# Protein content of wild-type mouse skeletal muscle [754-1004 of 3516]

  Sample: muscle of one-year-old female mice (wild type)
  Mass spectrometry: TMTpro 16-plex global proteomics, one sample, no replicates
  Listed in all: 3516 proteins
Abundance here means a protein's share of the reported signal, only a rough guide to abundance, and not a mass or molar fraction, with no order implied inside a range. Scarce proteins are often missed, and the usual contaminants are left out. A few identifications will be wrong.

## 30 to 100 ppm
Iron-sulfur clusters transporter ABCB7, mitochondrial (Abcb7); Mitochondrial potassium channel ATP-binding subunit (Abcb8); Active breakpoint cluster region-related protein (Abr); Isobutyryl-CoA dehydrogenase, mitochondrial (Acad8); Arf-GAP with coiled-coil, ANK repeat and PH domain-containing protein 2 (Acap2); Agrin (Agrn); Aminoacyl tRNA synthase complex-interacting multifunctional protein 2 (Aimp2); A-kinase anchor protein 12 (Akap12); Alpha-methylacyl-CoA racemase (Amacr); Ankyrin-3 (Ank3); Amine oxidase [copper-containing] 3 (Aoc3); Apolipoprotein E (Apoe); MICOS complex subunit Mic27 (Apool); Actin-related protein 2/3 complex subunit 5 (Arpc5).
Arsenite methyltransferase (As3mt); Atlastin-3 (Atl3); ATP synthase F(0) complex subunit f, mitochondrial (Atp5mf); V-type proton ATPase subunit F (Atp6v1f); Barrier-to-autointegration factor (Banf1); Branched-chain-amino-acid aminotransferase, mitochondrial (Bcat2); 2-oxoisovalerate dehydrogenase subunit alpha, mitochondrial (Bckdha); Bcl-2-like protein 13 (Bcl2l13); Transcription factor BTF3 (Btf3); eIF5-mimic protein 2 (Bzw1); Calcium-binding protein 39 (Cab39); Calumenin (Calu); Protein CDV3 (Cdv3); Charged multivesicular body protein 1B1 (Chmp1b1).
CDGSH iron-sulfur domain-containing protein 2 (Cisd2); CDGSH iron-sulfur domain-containing protein 3, mitochondrial (Cisd3); CLIP-associating protein 2 (Clasp2); ATP-dependent Clp protease proteolytic subunit, mitochondrial (Clpp); UMP-CMP kinase (Cmpk1); Calponin-2 (Cnn2); Collagen alpha-1(XIV) chain (Col14a1); Collagen alpha-1(II) chain (Col2a1); Collagen alpha-6(VI) chain (Col6a6); Coatomer subunit beta (Copb1); Coatomer subunit beta' (Copb2); COP9 signalosome complex subunit 3 (Cops3); Oxygen-dependent coproporphyrinogen-III oxidase, mitochondrial (Cpox); Cysteine-rich protein 1 (Crip1).
Casein kinase II subunit alpha (Csnk2a1); C-terminal-binding protein 1 (Ctbp1); Cullin-1 (Cul1); Cullin-3 (Cul3); NADH-cytochrome b5 reductase 3 (Cyb5r3); Drebrin-like protein (Dbnl); m7GpppX diphosphatase (Dcps); D-glutamate cyclase, mitochondrial (Dglucy); Dehydrogenase/reductase SDR family member 4 (Dhrs4); ATP-dependent RNA helicase DHX15 (Dhx15); ATP-dependent RNA helicase A (Dhx9); DnaJ homolog subfamily A member 3, mitochondrial (Dnaja3); DnaJ homolog subfamily C member 3 (Dnajc3); Dual specificity protein phosphatase 3 (Dusp3).
Cytoplasmic dynein 1 intermediate chain 2 (Dync1i2); Dysferlin (Dysf); Ethylmalonyl-CoA decarboxylase (Echdc1); Enoyl-CoA hydratase domain-containing protein 2, mitochondrial (Echdc2); Elongation factor 1-beta (Eef1b); 116 kDa U5 small nuclear ribonucleoprotein component (Eftud2); Eukaryotic translation initiation factor 3 subunit C (Eif3c); Eukaryotic translation initiation factor 3 subunit J-B (Eif3j2); Eukaryotic translation initiation factor 3 subunit L (Eif3l); Echinoderm microtubule-associated protein-like 1 (Eml1); Glutamyl aminopeptidase (Enpep); Epidermal growth factor receptor substrate 15-like 1 (Eps15l1); Endoplasmic reticulum resident protein 44 (Erp44); Oxaloacetate tautomerase FAHD1, mitochondrial (Fahd1).
Phenylalanine--tRNA ligase alpha subunit (Farsa); Four and a half LIM domains protein 3 (Fhl3); Mitochondrial fission 1 protein (Fis1); Flotillin-2 (Flot2); Neutral alpha-glucosidase AB (Ganab); Golgi apparatus protein 1 (Glg1); Guanine nucleotide-binding protein G(s) subunit alpha isoforms XLas (Gnas); Gephyrin (Gphn); COP9 signalosome complex subunit 1 (Gps1); Alanine aminotransferase 1 (Gpt); Alanine aminotransferase 2 (Gpt2); Growth factor receptor-bound protein 2 (Grb2); Glutathione reductase, mitochondrial (Gsr); Glutathione S-transferase theta-1 (Gstt1).
Histidine--tRNA ligase, cytoplasmic (Hars1); Hepatoma-derived growth factor (Hdgf); Haloacid dehalogenase-like hydrolase domain-containing protein 2 (Hdhd2); Heterogeneous nuclear ribonucleoprotein A1 (Hnrnpa1); Heterogeneous nuclear ribonucleoprotein H (Hnrnph1); (3R)-3-hydroxyacyl-CoA dehydrogenase (Hsd17b8); Hydroxysteroid dehydrogenase-like protein 2 (Hsdl2); E3 ubiquitin-protein ligase HUWE1 (Huwe1); Insulin-degrading enzyme (Ide); Ig gamma-1 chain C region, membrane-bound form (Ighg1); Interleukin enhancer-binding factor 2 (Ilf2); Inositol monophosphatase 1 (Impa1); Isochorismatase domain-containing protein 1 (Isoc1); Integrin alpha-1 (Itga1).
Inosine triphosphate pyrophosphatase (Itpa); Junction plakoglobin (Jup); KH domain-containing, RNA-binding, signal transduction-associated protein 1 (Khdrbs1); Far upstream element-binding protein 2 (Khsrp); Kelch-like protein 40 (Klhl40); L-2-hydroxyglutarate dehydrogenase, mitochondrial (L2hgdh); LIM and SH3 domain protein 1 (Lasp1); LIM domain and actin-binding protein 1 (Lima1); Alpha-2-macroglobulin receptor-associated protein (Lrpap1); Leucine-rich repeat-containing protein 59 (Lrrc59); Latexin (Lxn); Core histone macro-H2A.1 (Macroh2a1); Dual specificity mitogen-activated protein kinase kinase 6 (Map2k6); Mitochondrial antiviral-signaling protein (Mavs).
Malectin (Mlec); 55 kDa erythrocyte membrane protein (Mpp1); 3-mercaptopyruvate sulfurtransferase (Mpst); Mitochondrial peptide methionine sulfoxide reductase (Msra); Mitochondrial amidoxime-reducing component 1 (Mtarc1); NADH-ubiquinone oxidoreductase chain 1 (Mtnd1); Unconventional myosin-Id (Myo1d); N-acetylneuraminate-9-phosphate synthase (Nans); ATP-dependent (S)-NAD(P)H-hydrate dehydratase (Naxd); Neutral cholesterol ester hydrolase 1 (Nceh1); NADH dehydrogenase [ubiquinone] 1 alpha subcomplex subunit 11 (Ndufa11); NADH dehydrogenase [ubiquinone] 1 beta subcomplex subunit 9 (Ndufb9); NAD(P)H dehydrogenase [quinone] 1 (Nqo1); Nuclear mitotic apparatus protein 1 (Numa1).
Ubiquitin thioesterase OTUB1 (Otub1); Proliferation-associated protein 2G4 (Pa2g4); Serine/threonine-protein kinase PAK 2 (Pak2); Protein PALS2 (Pals2); Protein PBDC1 (Pbdc1); Poly(rC)-binding protein 2 (Pcbp2); Programmed cell death protein 5 (Pdcd5); [Pyruvate dehydrogenase [acetyl-transferring]]-phosphatase 1, mitochondrial (Pdp1); Pyruvate dehydrogenase phosphatase regulatory subunit, mitochondrial (Pdpr); Pyridoxal kinase (Pdxk); Phosphatidylinositol 5-phosphate 4-kinase type-2 beta (Pip4k2b); Presequence protease, mitochondrial (Pitrm1); Mitochondrial-processing peptidase subunit alpha (Pmpca); Purine nucleoside phosphorylase (Pnp).
Serum paraoxonase/lactonase 3 (Pon3); Periplakin (Ppl); Protein phosphatase 1 regulatory subunit 12A (Ppp1r12a); Serine/threonine-protein phosphatase 2A 55 kDa regulatory subunit B alpha isoform (Ppp2r2a); 5'-AMP-activated protein kinase catalytic subunit alpha-2 (Prkaa2); 5'-AMP-activated protein kinase subunit gamma-1 (Prkag1); cAMP-dependent protein kinase type I-alpha regulatory subunit (Prkar1a); Protein arginine N-methyltransferase 1 (Prmt1); Pre-mRNA-processing-splicing factor 8 (Prpf8); Proteasome subunit beta type-3 (Psmb3); Proteasome subunit beta type-4 (Psmb4); Proteasome subunit beta type-5 (Psmb5); Proteasome subunit beta type-6 (Psmb6); 26S proteasome non-ATPase regulatory subunit 4 (Psmd4).
26S proteasome non-ATPase regulatory subunit 6 (Psmd6); Paraspeckle component 1 (Pspc1); Prostaglandin E synthase 2 (Ptges2); Prostaglandin E synthase 3 (Ptges3); Prostaglandin reductase 2 (Ptgr2); Serine/threonine-protein phosphatase 2A activator (Ptpa); Transcriptional regulator protein Pur-beta (Purb); Glutamine--tRNA ligase (Qars1); Ras-related protein Rab-14 (Rab14); Ras-related protein Rab-18 (Rab18); Ras-related protein Rab-1B (Rab1b); Geranylgeranyl transferase type-2 subunit alpha (Rabggta); UV excision repair protein RAD23 homolog A (Rad23a); UV excision repair protein RAD23 homolog B (Rad23b).
GTP-binding nuclear protein Ran (Ran); Ran GTPase-activating protein 1 (Rangap1); Reticulocalbin-2 (Rcn2); Rho-associated protein kinase 2 (Rock2); Large ribosomal subunit protein uL16 (Rpl10); Large ribosomal subunit protein uL1 (Rpl10a); Large ribosomal subunit protein uL11 (Rpl12); Large ribosomal subunit protein eL18 (Rpl18); Large ribosomal subunit protein eL21 (Rpl21); Large ribosomal subunit protein eL24 (Rpl24); Large ribosomal subunit protein uL24 (Rpl26); Large ribosomal subunit protein eL29 (Rpl29); Large ribosomal subunit protein uL3 (Rpl3); Large ribosomal subunit protein eL31 (Rpl31).
Large ribosomal subunit protein uL30 (Rpl7); Large ribosomal subunit protein eL8 (Rpl7a); Large ribosomal subunit protein uL6 (Rpl9); Large ribosomal subunit protein P1 (Rplp1); Large ribosomal subunit protein P2 (Rplp2); Small ribosomal subunit protein eS10 (Rps10); Small ribosomal subunit protein eS21 (Rps21); Small ribosomal subunit protein uS12 (Rps23); Small ribosomal subunit protein eS8 (Rps8); Ras-related protein R-Ras (Rras); RNA 3'-terminal phosphate cyclase (RtcA); RNA transcription, translation and transport factor protein (RTRAF); RuvB-like 1 (Ruvbl1); RuvB-like 2 (Ruvbl2).
Saccharopine dehydrogenase-like oxidoreductase (Sccpdh); Retinoid-inducible serine carboxypeptidase (Scpep1); Epimerase family protein SDR39U1 (Sdr39u1); Protein transport protein Sec23A (Sec23a); Septin-2 (Septin2); Splicing factor 3B subunit 1 (Sf3b1); Alpha-sarcoglycan (Sgca); Gamma-sarcoglycan (Sgcg); S-phase kinase-associated protein 1 (Skp1); Solute carrier family 2, facilitated glucose transporter member 4 (Slc2a4); Sarcolemmal membrane-associated protein (Slmap); Spermine synthase (Sms); Small nuclear ribonucleoprotein-associated protein B (Snrpb); Sorting nexin-2 (Snx2).
Sorting nexin-3 (Snx3); Sorting nexin-6 (Snx6); Sulfide:quinone oxidoreductase, mitochondrial (Sqor); Signal recognition particle receptor subunit alpha (Srpra); SH3 and cysteine-rich domain-containing protein 3 (Stac3); Stromal interaction molecule 1 (Stim1); Dolichyl-diphosphooligosaccharide--protein glycosyltransferase subunit STT3A (Stt3a); Protein SGT1 homolog (Sugt1); Sulfite oxidase, mitochondrial (Suox); Synaptopodin 2-like protein (Synpo2l); TAR DNA-binding protein 43 (Tardbp); Threonine--tRNA ligase 1, cytoplasmic (Tars1); Tubulointerstitial nephritis antigen-like (Tinagl1); Transmembrane emp24 domain-containing protein 2 (Tmed2).
Voltage-gated monoatomic cation channel TMEM109 (Tmem109); Transportin-1 (Tnpo1); DNA topoisomerase 2-beta (Top2b); Nucleoprotein TPR (Tpr); Transcription intermediary factor 1-beta (Trim28); Tetratricopeptide repeat protein 38 (Ttc38); Thioredoxin domain-containing protein 17 (Txndc17); Thioredoxin domain-containing protein 5 (Txndc5); SUMO-activating enzyme subunit 2 (Uba2); NEDD8-activating enzyme E1 catalytic subunit (Uba3); Ubiquitin-associated protein 2-like (Ubap2l); UBX domain-containing protein 1 (Ubxn1); Ubiquitin carboxyl-terminal hydrolase isozyme L3 (Uchl3); Ubiquitin carboxyl-terminal hydrolase isozyme L5 (Uchl5).
Protein unc-45 homolog B (Unc45b); Cytochrome b-c1 complex subunit 9 (Uqcr10); Ubiquitin carboxyl-terminal hydrolase 15 (Usp15); Ubiquitin carboxyl-terminal hydrolase 47 (Usp47); Vasodilator-stimulated phosphoprotein (Vasp); Synaptic vesicle membrane protein VAT-1 homolog (Vat1); Intermembrane lipid transfer protein VPS13C (Vps13c); Vacuolar protein sorting-associated protein 51 homolog (Vps51); von Willebrand factor (Vwf); WASH complex subunit 2 (Washc2); WD repeat-containing protein 7 (Wdr7); Wolframin (Wfs1); CAAX prenyl protease 1 homolog (Zmpste24).